**Retinal lipids in db/db diabetic versus db/m control mice, negative-ion LC-MS**

Retinas from db/db mice, which carry a leptin receptor mutation and develop obesity, type 2 diabetes and retinopathy-like changes, were compared with retinas from lean heterozygous db/m controls. Lipids were measured by reversed-phase LC-MS in negative ion mode.

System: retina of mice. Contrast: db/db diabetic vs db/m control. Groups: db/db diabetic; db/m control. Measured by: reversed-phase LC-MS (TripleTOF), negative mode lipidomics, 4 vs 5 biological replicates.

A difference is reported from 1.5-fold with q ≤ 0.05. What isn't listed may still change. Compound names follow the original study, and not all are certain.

Of 301 compounds tested, 1 was higher and none lower in “db/db diabetic” than in “db/m control”.

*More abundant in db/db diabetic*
molecule,factor,replicates_agreeing
PC 30:1,3.6-fold,4/4

The minor short-chain phosphatidylcholine PC 30:1 was higher in db/db retina (3.6-fold). Failing the test does not show that other lipids are unchanged.